== 1-phosphatidylinositol 4,5-bisphosphate phosphodiesterase delta-1 (Plcd1) in Mus musculus [Q8R3B1] ==

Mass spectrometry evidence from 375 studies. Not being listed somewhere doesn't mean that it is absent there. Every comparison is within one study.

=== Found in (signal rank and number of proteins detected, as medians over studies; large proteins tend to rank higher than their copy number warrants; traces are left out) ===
- podocytes  rank 480 of 7400 (1 study)
- cortical thymic epithelial cells  rank 400 of 2900 (1 study)
- thoracic aorta  rank 600 of 4400 (2 studies, 470 to 740)
- tear fluid  rank 350 of 1300 (2 studies, 150 to 550)
- aortic root  rank 510 of 2400 (1 study)
- cortical astrocytes  rank 840 of 6500 (1 study)
- forebrain  rank 990 of 7600 (1 study)
- saliva  rank 620 of 2700 (1 study)
- blastocyst  rank 810 of 4300 (4 studies, 640 to 2400)
- paw skin  rank 1000 of 6900 (2 studies, 1000 to 1100)
- forepaw  rank 770 of 3500 (1 study)
- aorta  rank 680 of 2800 (6 studies, 450 to 1000)
- lung fibroblasts  rank 1200 of 7100 (1 study)
- intestinal villus  rank 450 of 1000 (1 study)
- pericytes  rank 1000 of 5000 (1 study)
- aortic arch  rank 640 of 1900 (2 studies, 260 to 1000)
- calvarial osteoblasts  rank 1100 of 4800 (1 study)
- gonadal adipose tissue  rank 1200 of 6400 (1 study)
- epididymal white adipose tissue  rank 1100 of 4800 (5 studies, 680 to 1900)
- large intestine  rank 1300 of 7300 (1 study)
- primary neurons  rank 1500 of 9200 (1 study)
- astrocytes  rank 1300 of 6800 (2 studies, 720 to 2000)
- distal colon  rank 1300 of 6000 (1 study)
- ileum  rank 1300 of 6100 (1 study)
- cochlea  rank 610 of 1300 (1 study)
- colon epithelial cells  rank 1300 of 5800 (4 studies, 1100 to 1400)
- proximal colon  rank 1400 of 5900 (1 study)
- nucleus pulposus  rank 1200 of 4300 (1 study)
- left atrium  rank 1300 of 5300 (2 studies, 1200 to 1400)
- right atrium  rank 1400 of 5500 (2 studies, 1200 to 1600)
- subcutaneous white adipose tissue  rank 1500 of 6100 (3 studies, 1000 to 1900)
- visceral adipose tissue  rank 1500 of 6300 (2 studies, 1200 to 1800)
- cecum  rank 1200 of 4200 (1 study)
- jejunum  rank 1500 of 5400 (3 studies, 1100 to 3700)
- Th2 cells  rank 1700 of 7200 (2 studies, 1600 to 1800)
- glomeruli  rank 2000 of 9700 (1 study)
- small intestine epithelium  rank 1300 of 4200 (2 studies, 760 to 1900)
- brain endothelial cells  rank 1400 of 4900 (4 studies, 1200 to 2300)
- subcutaneous adipose tissue  rank 1600 of 6200 (2 studies, 1400 to 1900)
- diaphragm  rank 1600 of 6100 (1 study)
- superior mesenteric artery  rank 1000 of 2400 (1 study)
- heart infarct border zone  rank 1100 of 2900 (1 study)
- skin fibroblasts  rank 1500 of 5400 (1 study)
- pancreas  rank 1800 of 7000 (3 studies, 1500 to 2200)
- thymus  rank 2000 of 7900 (2 studies, 1900 to 2100)
- liver endothelial cells  rank 1400 of 4100 (1 study)
- sciatic nerve  rank 1600 of 5500 (6 studies, 480 to 2200)
- embryo head  rank 1900 of 7400 (1 study)
- skin  rank 1100 of 2600 (4 studies, 980 to 1800)
- cerebrospinal fluid  rank 1200 of 2800 (1 study)
- heart left ventricle  rank 1600 of 4600 (4 studies, 1100 to 2000)
- granulosa cells  rank 1300 of 3200 (1 study)
- gastrocnemius muscle  rank 1600 of 4700 (2 studies, 350 to 2800)
- quadriceps muscle  rank 1600 of 4700 (2 studies, 390 to 2800)
- right ventricle  rank 1700 of 4900 (3 studies, 1600 to 2200)
- colon  rank 1400 of 3400 (11 studies, middle half 1400 to 2100)
- stomach  rank 2100 of 7700 (3 studies, 1400 to 2300)
- lung  rank 1900 of 6000 (16 studies, middle half 1600 to 2500)
- left ventricle  rank 1700 of 4800 (5 studies, 1400 to 2500)
- neural stem cells  rank 930 of 1500 (1 study)
- small intestine  rank 1900 of 6000 (2 studies, 1900 to 2000)
- thalamus  rank 2400 of 8800 (1 study)
- embryonic fibroblasts  rank 2000 of 6400 (20 studies, middle half 1800 to 2300)
- sublingual gland  rank 1600 of 3900 (1 study)
- kidney glomerulus  rank 2400 of 8800 (1 study)
- ovary  rank 2100 of 6900 (2 studies, 1700 to 2500)
- suprachiasmatic nucleus  rank 1000 of 1500 (1 study)
- intestinal epithelial cells  rank 2200 of 7300 (1 study)
- glomerular endothelial cells  rank 1700 of 4000 (1 study)
- colon epithelium (Mus musculus with Citrobacter rodentium)  rank 2100 of 6300 (1 study)
- tenocytes  rank 2100 of 6200 (1 study)
- testis  rank 2000 of 5900 (7 studies, 900 to 2900)
- C2C12 cells  rank 2300 of 7200 (1 study)
- corpus callosum  rank 1900 of 5100 (2 studies, 1800 to 2000)
- fibroblasts  rank 2200 of 6400 (2 studies, 1500 to 2900)
- brown adipose tissue  rank 1900 of 4600 (9 studies, middle half 1600 to 2100)
- adipose tissue  rank 2200 of 6500 (1 study)
- cortical cultures (Mus musculus with Human alphaherpesvirus 1)  rank 1800 of 4100 (1 study)
- heart  rank 1900 of 4300 (24 studies, middle half 1700 to 2200)
- cardiomyocytes  rank 2200 of 5800 (2 studies, 1800 to 2600)
- sperm  rank 1900 of 4600 (2 studies, 1900 to 2000)
- submandibular gland  rank 1800 of 3900 (1 study)
- hypothalamus  rank 2400 of 6700 (4 studies, 2300 to 3200)
- gonadal white adipocytes  rank 2600 of 7600 (1 study)
- cortical cultures  rank 1900 of 4200 (1 study)
- hippocampal slice culture  rank 1200 of 1800 (1 study)
- cerebral cortex  rank 2400 of 6500 (10 studies, middle half 1800 to 3200)
- tendon  rank 1600 of 3000 (2 studies, 1100 to 2100)
- microglia  rank 2400 of 6300 (7 studies, 1100 to 3500)
- dorsal root ganglion  rank 2700 of 7900 (3 studies, 1600 to 3100)
- C2C12 myotubes  rank 2300 of 5400 (2 studies, 1800 to 2700)
- brain  rank 2400 of 5800 (31 studies, middle half 2200 to 2900)
- NIH-3T3 cells  rank 2200 of 4900 (5 studies, 1200 to 4700)
- cerebellum  rank 2500 of 6300 (6 studies, 2000 to 3800)
- soleus muscle  rank 2200 of 4800 (5 studies, 460 to 2500)
- back skin  rank 1900 of 3600 (1 study)
- muscle  rank 1900 of 3500 (1 study)
- 3T3-L1 adipocytes  rank 1700 of 3000 (1 study)
- glomerulus  rank 2500 of 6100 (3 studies, 2400 to 2500)
- tibialis anterior muscle  rank 1800 of 3000 (1 study)
- frontal cortex  rank 2400 of 5400 (2 studies, 2100 to 2800)
- liver sinusoidal endothelial cells  rank 2700 of 6500 (1 study)
- bEnd.3 cells  rank 2400 of 5300 (2 studies, 2300 to 2500)
- skeletal muscle  rank 2100 of 3800 (7 studies, 1500 to 3500)
- embryonic stem cells  rank 2600 of 5700 (11 studies, middle half 2400 to 3100)
- peripheral nerve  rank 1900 of 2900 (1 study)
- cancer-associated fibroblasts  rank 2500 of 5500 (1 study)
- circle of Willis  rank 2200 of 4000 (1 study)
- prefrontal cortex  rank 2600 of 5600 (4 studies, 1900 to 3000)
- LM3 cells  rank 2700 of 5800 (1 study)
- colon (Mus musculus with Citrobacter rodentium)  rank 2400 of 4700 (1 study)
- gastruloids  rank 2500 of 5000 (1 study)
- intestinal crypts  rank 2200 of 3800 (2 studies, 2000 to 2400)
- cortex  rank 2700 of 5400 (2 studies, 2500 to 2800)
- midbrain  rank 2600 of 5100 (1 study)
- spinal cord neural stem cells  rank 2700 of 5400 (1 study)
- E0771 cells  rank 2800 of 6000 (1 study)
- Paneth cells (Mus musculus with Salmonella enterica)  rank 2500 of 4600 (1 study)
- Paneth cells  rank 2500 of 4600 (1 study)
- Y1 cells  rank 2200 of 3400 (1 study)
- hippocampus  rank 2600 of 4900 (26 studies, middle half 2200 to 2900)
- spinal cord  rank 2200 of 3500 (3 studies, 2000 to 2500)
- dentate gyrus  rank 2600 of 4700 (1 study)
- spermatogonia  rank 2900 of 5900 (2 studies, 2800 to 3100)
- nucleus accumbens  rank 2800 of 5400 (1 study)
- cultured microglia  rank 3200 of 7000 (1 study)
- cortico-hippocampal neurons  rank 2400 of 4000 (1 study)
- spermatocytes  rank 3300 of 7000 (1 study)
- kidney  rank 3000 of 5900 (17 studies, middle half 2300 to 3300)
- CGR8 cells  rank 3000 of 6000 (1 study)
- spleen  rank 3300 of 7000 (8 studies, middle half 2500 to 3900)
- intestine  rank 2700 of 4500 (3 studies, 480 to 2800)
- lymph node T cells  rank 3400 of 7000 (1 study)
- retina  rank 2800 of 4800 (7 studies, 1600 to 4300)
- spinal cord stem cell cultures  rank 2900 of 4900 (1 study)
- lung tumor  rank 3100 of 5500 (1 study)
- hippocampal neurons  rank 3500 of 7300 (2 studies, 2900 to 4200)
- liver  rank 3500 of 7300 (7 studies, 1500 to 4500)
- reprogrammed hepatocytes  rank 2600 of 3800 (1 study)
- cardiac outflow tract  rank 3300 of 6200 (1 study)
- Th17 cells  rank 2900 of 4600 (2 studies, 2200 to 3500)
- neural retina  rank 3400 of 6200 (2 studies, 3300 to 3400)
- peritoneal macrophages  rank 3600 of 6800 (1 study)
- striatum  rank 3600 of 6100 (6 studies, 2600 to 4100)
- γδT17 cells  rank 3700 of 6100 (1 study)
- mammary xenograft tumor (Homo sapiens with Mus musculus)  rank 4400 of 8100 (1 study)
- cortical neurons  rank 4300 of 7700 (2 studies, 4200 to 4400)
- kidney tubules  rank 3900 of 6100 (2 studies, 3800 to 4100)
- embryo  rank 3900 of 5700 (1 study)
- primary myoblasts  rank 4100 of 6000 (1 study)
- spinal cord macrophages  rank 5000 of 8400 (1 study)
- ML-1 cells  rank 4800 of 7000 (1 study)
- CD8+ T cells  rank 5200 of 7700 (2 studies, 5000 to 5300)
- posterior presomitic mesoderm  rank 5300 of 7800 (1 study)

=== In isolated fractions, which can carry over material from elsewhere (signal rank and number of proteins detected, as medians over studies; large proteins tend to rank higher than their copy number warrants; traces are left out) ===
- brain, extracellular vesicles  rank 300 of 3700 (1 study)
- MC3T3-E1 osteoblasts, extracellular vesicles  rank 150 of 650 (1 study)
- embryonic fibroblasts, cytoplasm  rank 350 of 2000 (1 study)
- brain endothelial cells, extracellular vesicles  rank 700 of 4900 (1 study)
- intestine, integral membranes  rank 500 of 1900 (1 study)
- lung, extracellular vesicles  rank 700 of 2600 (1 study)
- heart, membranes  rank 1100 of 4900 (1 study)
- gonadal white adipocytes, culture medium  rank 1300 of 6900 (1 study)
- embryonic fibroblasts, membranes  rank 950 of 3700 (1 study)
- cerebral cortex, synaptoneurosomes  rank 1600 of 8600 (1 study)
- spinal cord, insoluble fraction  rank 1100 of 3800 (1 study)
- lung, nuclear extract  rank 2100 of 7400 (1 study)

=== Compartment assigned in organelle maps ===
- plasma membrane  E14TG2a cells

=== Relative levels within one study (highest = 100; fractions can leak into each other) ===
- glomerular endothelial cells 100, mesangial cells 35
- brain 100, kidney 87, liver 36
- blastocyst 100, morula 48, 8-cell embryo 15
- microglia 100, cultured microglia 38
- brain 100, kidney 64, liver 40
- gonadal adipose tissue 100, large intestine 86, subcutaneous white adipose tissue 82, stomach 75, down to bone marrow 15
- paw skin 100, sciatic nerve 49, dorsal spinal cord 29, dorsal root ganglion 25
- frontal cortex 100, hippocampus 99, septum 83, striatum 57, down to cerebellum 40
- fractions of 4T1 cells: motile vesicles 100, large extracellular vesicles 82, small extracellular vesicles 65, 2800 g pellet 54, down to blebbisomes 19

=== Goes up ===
- 8-cell embryo vs 4-cell embryo [mouse oocytes and preimplantation embryos]: quantified only in 8-cell (n=3)
- trametinib plus nintedanib (3 days) vs untreated [secreted proteins in concentrated culture supernatant of mouse 9091 pancreatic cancer cells]: 1.5-fold (n=3)
- trametinib plus nintedanib (7 days) vs untreated [secreted proteins in concentrated culture supernatant of mouse 9091 pancreatic cancer cells]: 1.6-fold (n=3)
- blastocyst vs full-grown oocyte [blastocysts from C57BL/6J female x PWK/PhJ male mice, cultured in vitro from 8-cell embryos vs full-grown oocytes of C57BL/6J female mice]: quantified only in Blastocyst (n=2)
- 4 weeks vs 1 week of age [brain of C57BL/6J mice]: 1.8-fold (n=9)
- Igf2 GGCT motif deletion vs wild type [C2C12 mouse myoblast cell lysates]: 1.8-fold
- 48 h of epiblast-like cell induction vs untreated [mouse embryonic stem cells (E14TG2a) differentiated towards epiblast-like cells]: 3-fold (n=4)
- epiblast-like stem cells (72 h) vs 2iL ground state [mouse E14Tg2a embryonic stem cells]: quantified only in EpiLSC (n=3)
- 2iL to serum/LIF for 7 days vs 2iL [mouse E14Tg2a embryonic stem cells]: quantified only in SL day 7 (n=3)
- Klhl13 and Dusp9 heterozygous deletion vs XX wild type [female 1.8 XX mouse embryonic stem cells]: 1.8-fold (n=6)
- 48 h vs 0 h [mouse embryonic stem cell-derived gastruloids]: 1.6-fold (n=3)
- differentiated enterocyte-like state (Wnt inhibition with IWP-2) vs crypt-like state (Wnt stimulation with CHIR99021) [mini-gut organoids grown from mouse Lgr5+ intestinal stem cells in Matrigel]: 4.3-fold (n=3)
- differentiated (Wnt inhibition, IWP-2) vs crypt-like (Wnt stimulation, CHIR99021) [mini-gut organoids grown in Matrigel from mouse Lgr5+ intestinal stem cells]: 4.4-fold (n=3)
- Foxn1 overexpression vs GFP control, both in normoxia [cultured mouse keratinocytes co-cultured with dermal fibroblasts]: 5.2-fold
- Foxn1 overexpression vs GFP control, both in hypoxia [cultured mouse keratinocytes co-cultured with dermal fibroblasts]: 4.5-fold
- unilateral ureteral obstruction vs sham operation [kidney of adult mice]: quantified only in UUO (n=5)
- NPLC0393 vs no NPLC0393, both with CCl4 [liver of male C57BL/6 mice]: 1.4-fold (n=3)
- hepatocyte-specific Atg7 knockout vs control [cytoplasmic fraction of livers from 3-month-old C57BL/6 mice]: 3.8-fold
- rd10 retinal degeneration vs wild type, both dark-reared [retina of dark-reared C57BL/6J mice at about postnatal day 37]: 1.6-fold (n=4)

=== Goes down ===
- Eif4a1 knockout vs wild type [splenic B cells from Cd23-cre mice activated for 24 h on CD40L-expressing feeder cells with IL-4]: quantified only in Control (n=3)
- angiotensin II infusion vs saline [aorta segments of adult male Apoe-/- mice]: 1.6-fold (n=48)
- Citrobacter rodentium infection (14 days) vs uninfected, in epithelial Dhps-deleted mice [isolated colonic epithelial cells of mice]: 1.6-fold (n=3)
- wild-type C. rodentium-attached cells (6 dpi) vs uninfected [EpCAM+ colonic epithelial cells sorted from distal colon of C57BL/6 mice]: 3.1-fold (n=3)
- CRM12 C. rodentium-attached cells (6 dpi) vs uninfected [EpCAM+ colonic epithelial cells sorted from distal colon of C57BL/6 mice]: 2.8-fold (n=3)
- CYLD-deficient vs wild-type, day 4 of reprogramming [mouse embryonic fibroblasts and early iPSC colonies during reprogramming with Yamanaka factors]: 1.5-fold (n=3)
- 2i + LIF medium vs serum + LIF medium [46C mouse embryonic stem cells]: 2.7-fold (n=2)
- 8 weeks high-fat diet vs 8 weeks regular chow [epididymal visceral white adipose tissue of mice]: 7-fold (n=5)
- 4 weeks high-fat diet then 4 weeks chow vs 8 weeks regular chow [epididymal visceral white adipose tissue of mice]: 11-fold (n=5)
- 96 h vs 0 h [mouse embryonic stem cell-derived gastruloids]: 4-fold (n=3)
- 120 h vs 0 h [mouse embryonic stem cell-derived gastruloids]: 3.4-fold (n=3)
- 72 h vs 0 h [mouse embryonic stem cell-derived gastruloids]: 1.5-fold (n=3)
- medium from Atg7 knockout adipocytes vs medium from wild type adipocytes, both on high-fat diet [medium conditioned for 24 h by gonadal white adipose tissue adipocytes from high-fat-diet-fed mice]: 1.7-fold (n=4)
- wild-type Citrobacter rodentium infection vs uninfected [intestinal epithelial cells isolated from the colon of mice]: 2.3-fold (n=2)
- osmotic stress (sucrose 450 mosm/L, 24 h) vs control medium, both Bpgm knockdown [mouse embryonic fibroblast (MEF) cells]: 1.6-fold (n=5)
- Ndufs4 knockout vs non-targeting control [allograft tumors of mouse melanoma cells grown in C57BL/6 mice]: 1.5-fold (n=4)
- cycloheximide vs control [mouse NIH/3T3 fibroblasts]: 2.7-fold (n=4)
- zygotene vs leptotene spermatocytes [sorted male germ cells from mouse testis]: 1.8-fold (n=3)
- corneal abrasion (18 h) vs basal, in Pax6+/- mutant mice [tears of adult male mice]: 1.5-fold (n=5)
- high-fat diet vs control diet [visceral white adipose tissue of adult male C57BL/6 mice]: 1.9-fold (n=6)

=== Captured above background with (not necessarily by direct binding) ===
- B2 SINE 5' fragment RNA pull-down vs biotin-only pull-down [sciatic nerve axoplasm of mice, pulled down with biotinylated RNA]: 3.1-fold (n=3)
- B2 SINE 3' fragment RNA pull-down vs biotin-only pull-down [sciatic nerve axoplasm of mice, pulled down with biotinylated RNA]: 2.5-fold (n=3)

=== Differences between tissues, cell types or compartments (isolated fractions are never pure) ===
- MoVes vs small EVs [extracellular vesicles from mouse 4T1 breast cancer cells]: 1.6-fold higher (n=3)
- isolated brain endothelial cells vs full brain tissue [Mus musculus]: 1.9-fold higher (n=4)
- cerebellum vs frontal cortex [Mus musculus]: 2.1-fold lower (n=8)
- cTECs vs mTECs [Mus musculus]: 1.7-fold higher (n=3)
- villi vs crypts, both pair-fed [Mus musculus]: 3-fold higher (n=7)
- kidney vs brain [Mus musculus]: 1.6-fold lower (n=2)
- kidney vs liver, ZT4 [Mus musculus nuclear extract]: 3.1-fold higher (n=3)
- kidney vs liver, ZT10 [Mus musculus nuclear extract]: 5.5-fold higher (n=3)
- liver vs brain [Mus musculus]: 2.8-fold lower (n=2)
- liver vs brain [Mus musculus]: 2.6-fold lower (n=2)
- lung vs liver, ZT10 [Mus musculus nuclear extract]: 9.3-fold higher (n=3)
- mesangial cells vs endothelial cells [Mus musculus]: 2.7-fold lower (n=5)
- podocytes vs endothelial cells [Mus musculus]: 3-fold lower (n=5)
- epithelial cell-enriched fraction vs whole jejunum tissue [Mus musculus]: 1.9-fold higher (n=9)

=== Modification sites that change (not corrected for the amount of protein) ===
- S460 phosphorylation (Q8R3B1): 32 °C vs 37 °C, both in 350 mOsm/l medium [quiescent primary lung fibroblasts from mice, grown to confluence in culture]: 1.3-fold higher (n=2)
- S460 phosphorylation (Q8R3B1): day 3 vs day 1 after plating, Erk1 R84H [mouse NIH3T3 cell clones stably expressing human Erk1]: 3.1-fold higher (n=3)
- T457 phosphorylation (Q8R3B1): 32 °C vs 37 °C, both in 350 mOsm/l medium [quiescent primary lung fibroblasts from mice, grown to confluence in culture]: 1.3-fold higher (n=2)